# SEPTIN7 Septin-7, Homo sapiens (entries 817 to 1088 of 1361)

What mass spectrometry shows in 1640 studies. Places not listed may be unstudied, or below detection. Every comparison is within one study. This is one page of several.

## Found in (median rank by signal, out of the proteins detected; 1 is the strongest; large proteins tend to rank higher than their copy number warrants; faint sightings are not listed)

duodenum [no. 640 of 1300 (2 studies, 590 to 700)]
H1944 cells [no. 920 of 2700 (1 study)]
MDA-MB-231-LM2 cells [no. 1300 of 5600 (1 study)]
OCI-AML3 cells [no. 1200 of 4300 (3 studies, 960 to 1300)]
uterosacral ligament [no. 530 of 870 (1 study)]
saliva [no. 620 of 1200 (1 study)]
reticulocytes [no. 620 of 1200 (1 study)]
BPH1 cells [no. 730 of 1600 (1 study)]
ocular surface [no. 750 of 1600 (1 study)]
coronary artery [no. 560 of 880 (1 study)]
lymph node perfusate [no. 730 of 1500 (1 study)]
BT12 cells [no. 920 of 2400 (1 study)]
RERF-LC-KJ cells [no. 1100 of 3300 (1 study)]
THP-1 cells (Homo sapiens with Mycobacterium marinum) [no. 1100 of 3100 (1 study)]
oocytes [no. 850 of 1900 (1 study)]
neural retina [no. 550 of 810 (1 study)]
kidney tubules [no. 1400 of 5000 (1 study)]
THP-1 macrophages (Homo sapiens with Vaccinia virus) [no. 1700 of 7200 (1 study)]
HEK293T cells (Homo sapiens with Human immunodeficiency virus 1) [no. 600 of 880 (1 study)]
vertebra bone marrow [no. 1500 of 5400 (1 study)]
drain fluid [no. 780 of 1500 (1 study)]
Huh7 cells (Homo sapiens with Dengue virus) [no. 880 of 1800 (1 study)]
epithelium overlying fibroblastic foci [no. 1000 of 2500 (1 study)]
blood [no. 980 of 2200 (2 studies, 620 to 1300)]
SeAx cells [no. 1200 of 3500 (1 study)]
inner annulus fibrosus [no. 660 of 970 (1 study)]
HCT-15 cells [no. 1600 of 5900 (2 studies, 710 to 2600)]
blastocyst [no. 1600 of 5800 (1 study)]
oral squamous cell carcinoma tissue [no. 900 of 1700 (1 study)]
HFF cells infected with parasites (Toxoplasma gondii with Homo sapiens) [no. 1400 of 4000 (1 study)]
hepatocyte spheroids [no. 1200 of 3200 (3 studies, 800 to 1300)]
tear fluid and conjunctival cells [no. 740 of 1100 (1 study)]
amniotic fluid cells [no. 950 of 1800 (3 studies, 630 to 960)]
urine [no. 1100 of 2300 (1 study)]
primary hepatocytes [no. 1600 of 4900 (3 studies, 1200 to 1600)]
Expi293F cells [no. 1300 of 3400 (1 study)]
SiHa cells [no. 870 of 1400 (1 study)]
gastric tumor tissue immune cells [no. 930 of 1600 (1 study)]
rectal cancer [no. 1500 of 4000 (1 study)]
C-33 A cells [no. 850 of 1400 (1 study)]
surgical drain fluid [no. 950 of 1700 (1 study)]
bile [no. 1000 of 2000 (2 studies, 920 to 1200)]
hepatocytes [no. 1400 of 3500 (7 studies, 860 to 1700)]
intestine [no. 1100 of 2200 (1 study)]
N/TERT-1 keratinocytes [no. 2000 of 6900 (1 study)]
air-liquid interface bronchial epithelial cultures (Homo sapiens with Rhinovirus C) [no. 1100 of 1900 (1 study)]
skeletal muscle [no. 1200 of 2300 (12 studies, middle half 1000 to 1500)]
CHP-212 cells [no. 1100 of 1900 (1 study)]
MDA-MB-436 cells [no. 1000 of 1600 (1 study)]
VL-17A cells [no. 2000 of 6100 (1 study)]
gastric tumor stroma [no. 1000 of 1500 (1 study)]
small airway [no. 1300 of 2600 (1 study)]
nasal secretions [no. 970 of 1400 (1 study)]
myocardium [no. 1400 of 2800 (1 study)]
SaOS-2 cells [no. 2500 of 7000 (1 study)]
D283 Med cells [no. 3000 of 9600 (1 study)]
soleus muscle [no. 2100 of 4700 (2 studies, 1200 to 3100)]
skeletal muscle fibers [no. 1700 of 2400 (1 study)]

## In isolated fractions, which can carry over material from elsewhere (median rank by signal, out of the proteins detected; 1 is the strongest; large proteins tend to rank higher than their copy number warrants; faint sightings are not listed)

brain white matter, myelin [no. 30 of 4600 (1 study)]
spinal cord, synaptoneurosomes [no. 53 of 5500 (1 study)]
white matter, extracellular vesicles [no. 73 of 3500 (1 study)]
cerebral cortex, synaptoneurosomes [no. 93 of 5400 (1 study)]
frontal cortex, high-speed pellet [no. 42 of 1100 (1 study)]
brain, total lysate [no. 44 of 1100 (1 study)]
angular gyrus, sarkosyl-insoluble fraction [no. 130 of 7500 (1 study)]
BEAS-2B cells, nucleus [no. 100 of 3600 (1 study)]
cerebral cortex, synaptosomes [no. 54 of 840 (1 study)]
cerebral cortex, sarkosyl-insoluble fraction [no. 80 of 1800 (1 study)]
frontal cortex, aggregate-depleted supernatant [no. 80 of 1500 (1 study)]
iPSC-derived cardiac fibroblast matrix, decellularized extracellular matrix [no. 170 of 5700 (1 study)]
foreskin fibroblasts, cytoplasm [no. 190 of 5900 (1 study)]
Jurkat cells, extracellular vesicles [no. 140 of 3100 (2 studies, 120 to 160)]
brain, extracellular vesicles [no. 130 of 2400 (2 studies, 97 to 160)]
cerebral cortex, microvessels [no. 220 of 6100 (1 study)]
hippocampus, RIPA buffer extract [no. 190 of 4200 (1 study)]
brain, sarkosyl-insoluble fraction [no. 150 of 2500 (1 study)]
iPSC-derived astrocytes, extracellular vesicles [no. 180 of 3600 (1 study)]
iPSC-derived astrocytes, extracellular vesicles (Homo sapiens with JC polyomavirus) [no. 180 of 3600 (1 study)]
BLaER1 cells, chromatin [no. 200 of 4800 (1 study)]
angular gyrus, Sarkosyl-soluble fraction [no. 190 of 4000 (1 study)]
MDA-MB-231 cells, mitochondria [no. 140 of 2100 (1 study)]
MDA-MB-231 cells, nucleus [no. 210 of 4600 (1 study)]
U2OS cells, mitochondria [no. 140 of 2100 (1 study)]
KE-37 cells, centrosomes [no. 170 of 3000 (1 study)]
MOLM-14 cells, extracellular vesicles [no. 170 of 2800 (1 study)]
MCF-12F cells, mitochondria [no. 150 of 2100 (1 study)]
fibroblasts, organelles (Homo sapiens with Murine respirovirus) [no. 270 of 6700 (1 study)]
T47D cells, mitochondria [no. 150 of 2100 (1 study)]
engineered vascular tissue, soluble extract [no. 300 of 8100 (1 study)]
fibroblasts, organelles [no. 280 of 6700 (1 study)]
middle frontal gyrus, membranes [no. 140 of 1700 (1 study)]
SK-N-BE(2)-C cells, plasma membrane [no. 240 of 4900 (1 study)]
iPSC-derived motor neurons, synaptosomes [no. 200 of 3300 (1 study)]
brain, extracellular matrix [no. 120 of 1200 (1 study)]
keratinocytes, integrin adhesion complexes [no. 140 of 1500 (1 study)]
fibroblasts, nucleus [no. 300 of 6600 (1 study)]
IMR-90 cells, lysosomes [no. 140 of 1300 (1 study)]
retina, extracellular vesicles [no. 140 of 1300 (1 study)]
fibroblasts, nucleus (Homo sapiens with Murine respirovirus) [no. 310 of 6600 (1 study)]
Brodmann area 39 cortex, sarkosyl-insoluble fraction [no. 130 of 1200 (1 study)]
HAP1 cells, nucleus [no. 190 of 2400 (1 study)]
glioblastoma cells, mitochondria-associated membranes [no. 340 of 7500 (1 study)]
spinal cord, insoluble fraction [no. 100 of 690 (1 study)]
SK-BR-3 cells, membranes [no. 200 of 2500 (1 study)]
engineered vascular tissue, ECM-enriched extract (guanidine) [no. 360 of 7800 (1 study)]
HD-MB03 cells, nucleus [no. 190 of 2200 (1 study)]
parietal cortex, extracellular matrix [no. 100 of 590 (1 study)]
virions (Human betaherpesvirus 5 with Homo sapiens) [no. 200 of 2300 (2 studies, 92 to 310)]
HCT116 cells, membranes [no. 260 of 3800 (1 study)]
frontal cortex, sarkosyl-insoluble fraction [no. 200 of 2100 (1 study)]
MCF7 cells, membrane and organelle fraction [no. 180 of 1800 (1 study)]
MDS-L cells, nucleus [no. 210 of 2400 (1 study)]
fetal cortex cerebroids, cellular CHAPS-soluble fraction [no. 230 of 2700 (1 study)]
PANC-1 cells, extracellular vesicles [no. 220 of 2500 (1 study)]
iPSC-derived astrocytes, culture medium [no. 250 of 3100 (1 study)]
brain tumor, extracellular matrix [no. 85 of 340 (1 study)]
Huh7 cells, cytoplasm [no. 360 of 5700 (1 study)]
vascular smooth muscle cells, extracellular vesicles [no. 300 of 3900 (1 study)]
hippocampus, extracellular matrix [no. 110 of 500 (1 study)]
cancer-associated fibroblasts, culture medium [no. 310 of 4100 (1 study)]
iPSC-derived cortical neurons, insoluble fraction [no. 280 of 3200 (1 study)]
fibroblasts, mitochondria-enriched membranes [no. 280 of 3100 (1 study)]
cancer-associated myofibroblasts, culture medium [no. 160 of 1000 (1 study)]
subventricular zone, extracellular matrix [no. 130 of 700 (1 study)]
cerebellum, extracellular matrix [no. 100 of 390 (1 study)]
CD4+ T cells, extracellular vesicles [no. 170 of 1000 (1 study)]
fetal cortex cerebroids, soluble ECM fraction [no. 280 of 2800 (1 study)]
PNT2 cells, membranes [no. 300 of 3000 (1 study)]
platelets, secretome [no. 240 of 1900 (1 study)]
H1299 cells, extracellular vesicles [no. 140 of 640 (1 study)]
KBM-7 cells, chromatin [no. 310 of 3200 (1 study)]
hippocampus, lysis buffer extract [no. 360 of 4300 (1 study)]
HIPEC cells, extracellular vesicles [no. 260 of 2200 (1 study)]
HUVEC, culture medium [no. 310 of 3100 (1 study)]
colorectal cancer cell lines, culture medium [no. 360 of 4100 (1 study)]
IMR-5 cells, plasma membrane [no. 380 of 4500 (1 study)]
pancreatic cancer cell lines, culture medium [no. 370 of 4100 (1 study)]
NLF cells, plasma membrane [no. 380 of 4300 (1 study)]
placenta, extracellular matrix [no. 190 of 1100 (1 study)]
HBEC34-KT cells, culture medium [no. 410 of 5000 (1 study)]
lung cancer cell lines, culture medium [no. 370 of 4100 (1 study)]
cerebral cortex, insoluble fraction [no. 200 of 1200 (1 study)]
Kelly cells, plasma membrane [no. 340 of 3400 (1 study)]
HIPEC cells, extracellular vesicles (Homo sapiens with Human betaherpesvirus 5) [no. 280 of 2300 (1 study)]
WI-26 fibroblasts, culture medium [no. 260 of 2000 (1 study)]
LN-308 cells, culture medium [no. 190 of 1100 (1 study)]
cingulate gyrus, sarkosyl-insoluble fraction [no. 200 of 1100 (1 study)]
pancreatic cancer cell lines, nucleus [no. 320 of 2800 (1 study)]
HL-60 cells, nucleus [no. 260 of 1900 (1 study)]
HEK293T cells, gel filtration complex fractions [no. 240 of 1500 (1 study)]
NB-19 cells, culture medium [no. 170 of 750 (1 study)]
NBL-S cells, plasma membrane [no. 430 of 4800 (1 study)]
frontal cortex, extracellular matrix [no. 190 of 900 (1 study)]
SH-SY5Y cells, mitochondria [no. 340 of 3000 (1 study)]
MHCCLM3 cells, extracellular vesicles [no. 240 of 1500 (1 study)]
MHCC97L cells, extracellular vesicles [no. 240 of 1500 (1 study)]
MIA PaCa-2 cells, soluble fraction [no. 280 of 2000 (1 study)]
aortic valve, extracellular vesicles [no. 190 of 900 (1 study)]
Kelly cells, culture medium [no. 170 of 690 (1 study)]
aorta, heparin cation exchange peak [no. 280 of 1900 (1 study)]
platelets, extracellular vesicles [no. 190 of 810 (1 study)]
C91/PL cells, virions (Homo sapiens with Human T-lymphotropic virus 1) [no. 300 of 2100 (1 study)]
glioblastoma cells, culture medium [no. 320 of 2300 (2 studies, 240 to 400)]
U2OS cells, microtubule-enriched residue [no. 350 of 2800 (1 study)]
primary NK cells, extracellular vesicles [no. 280 of 1700 (1 study)]
Huh7 cells, culture medium [no. 250 of 1400 (1 study)]
pancreatic cancer cell lines, cell surface [no. 400 of 3600 (1 study)]
U2OS cells, mitochondria-enriched membranes [no. 430 of 3900 (1 study)]
prefrontal cortex, large extracellular vesicles [no. 220 of 1100 (1 study)]
NB-EBC1 cells, plasma membrane [no. 490 of 5000 (1 study)]
BJ fibroblasts, protein aggregates [no. 270 of 1500 (1 study)]
prefrontal cortex, extracellular vesicles [no. 200 of 820 (1 study)]
HCT116 cells, nucleus [no. 420 of 3500 (3 studies, 310 to 560)]
H1703 cells, culture medium [no. 240 of 1100 (1 study)]
substantia nigra pars compacta, neuromelanin granules [no. 250 of 1200 (1 study)]
apoptotic bodies, extracellular vesicles [no. 340 of 2200 (1 study)]
THP-1 cells, culture medium [no. 320 of 2000 (1 study)]
HEK293F cells, cytoplasm [no. 550 of 5700 (1 study)]
NCCIT cells, membranes [no. 430 of 3400 (1 study)]
Huh7 cells, nucleus [no. 480 of 4200 (1 study)]
MCF7 cells, nucleus [no. 230 of 980 (1 study)]
substantia nigra, synaptosomes [no. 240 of 1100 (1 study)]
lung, soluble fraction [no. 360 of 2300 (1 study)]
HEK293 cells, nucleoplasm [no. 460 of 3700 (2 studies, 400 to 510)]
MIHA cells, extracellular vesicles [no. 320 of 1800 (1 study)]
naive pluripotent stem cells, chromatin [no. 570 of 5600 (1 study)]
LNCaP cells, extracellular vesicles [no. 480 of 3800 (1 study)]
breast adipose tissue, extracellular vesicles [no. 370 of 2300 (1 study)]
SK-OV-3 cells, extracellular vesicles [no. 260 of 1200 (1 study)]
circulating angiogenic cells, culture medium [no. 260 of 1100 (1 study)]
tumoroids, culture medium [no. 220 of 760 (1 study)]
trophectoderm stem cells, nanovesicles [no. 360 of 2100 (1 study)]
rhabdomyosarcoma cells, membranes [no. 530 of 4500 (1 study)]
RPE1 cells, DNA-protein cross-links [no. 370 of 2200 (1 study)]
MOLM-13 cells, mitochondria [no. 360 of 2100 (1 study)]
HEK293F cells, microsomes [no. 470 of 3500 (1 study)]
regulatory T cells, extracellular vesicles [no. 230 of 840 (1 study)]
HCT116 cells, culture medium [no. 400 of 2500 (1 study)]
HAP1 cells, mitochondria [no. 420 of 2700 (1 study)]
K562 cells, extracellular vesicles [no. 280 of 1200 (1 study)]
HEK293F cells, sucrose cushion pellet [no. 370 of 2000 (1 study)]
MDA-MB-231 cells, extracellular vesicles [no. 370 of 2000 (3 studies, 340 to 410)]
brain microvascular endothelial cells, extracellular vesicles [no. 320 of 1500 (1 study)]
HUVEC, extracellular matrix deposit [no. 340 of 1700 (1 study)]
retina, RIPA buffer extract [no. 570 of 4600 (1 study)]
AC16 cells, extracellular vesicles [no. 380 of 2000 (1 study)]
HS-5 cells, culture medium [no. 380 of 1900 (1 study)]
ARPE-19 cells, extracellular vesicles [no. 360 of 1700 (1 study)]
pancreatic ductal adenocarcinoma cells, secretome [no. 490 of 3100 (1 study)]
neutrophils, cytosol [no. 340 of 1500 (1 study)]
skin, cellular extract [no. 340 of 1500 (1 study)]
MDA-MB-231 cells, sheddome supernatant [no. 410 of 2100 (1 study)]
pancreatic stellate cells, cell surface [no. 380 of 1800 (1 study)]
HEK293F cells, nucleus [no. 660 of 5100 (1 study)]
breast fibroblasts, extracellular vesicles [no. 400 of 1900 (1 study)]
MCF10A cells, extracellular vesicles [no. 420 of 2100 (1 study)]
MCF-7 cells, extracellular vesicles [no. 430 of 2100 (3 studies, 120 to 530)]
KG-1a cells, SMA-resistant membranes [no. 480 of 2700 (1 study)]
blood plasma, extracellular vesicles [no. 470 of 2500 (3 studies, 210 to 500)]
aorta, whole extract [no. 330 of 1200 (1 study)]
myoblasts, membranes [no. 520 of 3000 (1 study)]
LS1034 cells, culture medium [no. 720 of 5700 (1 study)]
aorta, anion exchange late peak [no. 330 of 1200 (1 study)]
NGP cells, plasma membrane [no. 700 of 5500 (1 study)]
myotubes, culture medium [no. 480 of 2500 (1 study)]
Expi293F cells, extracellular vesicles [no. 510 of 2900 (1 study)]
SH-SY5Y cells, plasma membrane [no. 650 of 4600 (1 study)]
substantia nigra, neuromelanin granules [no. 410 of 1800 (1 study)]
MEG-01 cells, secretome [no. 480 of 2300 (1 study)]
H522 cells, culture medium [no. 350 of 1300 (1 study)]
breast cancer cell lines, culture medium [no. 380 of 1500 (1 study)]
virions (Zaire ebolavirus with Homo sapiens) [no. 580 of 3300 (1 study)]
dental pulp stem cells, culture medium [no. 480 of 2300 (1 study)]
ASC52telo cells, extracellular vesicles [no. 620 of 3700 (1 study)]
neuroblastoma tumoroids, culture medium [no. 360 of 1200 (1 study)]
trophectoderm stem cells, extracellular vesicles [no. 490 of 2300 (1 study)]
OVCAR-8 cells, cell surface [no. 380 of 1300 (1 study)]
K562 cells, mitochondria [no. 580 of 3100 (1 study)]
pancreatic stellate cells, culture medium [no. 480 of 2100 (1 study)]
pancreatic cancer cells, culture medium [no. 390 of 1300 (1 study)]
neuroblastoma xenograft, plasma membrane [no. 700 of 4300 (1 study)]
fetal cortex cerebroids, insoluble extracellular matrix fraction [no. 540 of 2500 (1 study)]
ascites, extracellular vesicles [no. 440 of 1600 (2 studies, 350 to 520)]
PANC-1 cells, culture medium [no. 580 of 2800 (1 study)]
fibroblasts, mitochondria [no. 530 of 2300 (1 study)]
retina, lysis buffer extract [no. 730 of 4400 (1 study)]
K562 cells, mitochondria soluble fraction [no. 510 of 2200 (1 study)]
3D bone model, culture medium [no. 520 of 2300 (1 study)]
RL95-2 cells, extracellular vesicles [no. 420 of 1400 (1 study)]
HepG2 cells, mitochondria [no. 450 of 1700 (1 study)]
lung, insoluble fraction [no. 410 of 1400 (1 study)]
ARPE-19 cells, early endosomes [no. 570 of 2600 (1 study)]
Caco-2 cells, culture medium [no. 500 of 2000 (1 study)]
SU-DHL-5 cells, chromatin [no. 660 of 3400 (1 study)]
H1299 cells, nuclear inclusions [no. 660 of 3300 (1 study)]
stomach, ultrafiltrate below 10 kDa [no. 470 of 1700 (1 study)]
induced pluripotent stem cells, mitochondria-enriched membranes [no. 660 of 3300 (1 study)]
SiHa cells, cytoplasm [no. 540 of 2200 (1 study)]
liver, low-speed pellet [no. 700 of 3600 (1 study)]
MDA-MB-231 cells, cytosol [no. 750 of 4200 (1 study)]
PC-3 cells, extracellular vesicles [no. 700 of 3600 (1 study)]
HEK293 cells, soluble fraction [no. 780 of 4300 (1 study)]
MIA PaCa-2 cells, culture medium [no. 600 of 2600 (2 studies, 570 to 640)]
C-33 A cells, cytoplasm [no. 570 of 2300 (1 study)]
SK-N-AS cells, plasma membrane [no. 790 of 4400 (1 study)]
AMO-1 cells, cell surface [no. 560 of 2200 (1 study)]
blood plasma, depleted of abundant proteins [no. 660 of 3000 (3 studies, 360 to 710)]
RKO cells, culture medium [no. 570 of 2200 (1 study)]
HEK293T cells, extracellular vesicles [no. 580 of 2100 (3 studies, 430 to 630)]
MIA PaCa-2 cells, membranes [no. 600 of 2300 (1 study)]
IMR-90 cells, soluble fraction [no. 1100 of 7100 (1 study)]
SH-SY5Y cells, extracellular neuromelanin-like granules [no. 550 of 1900 (1 study)]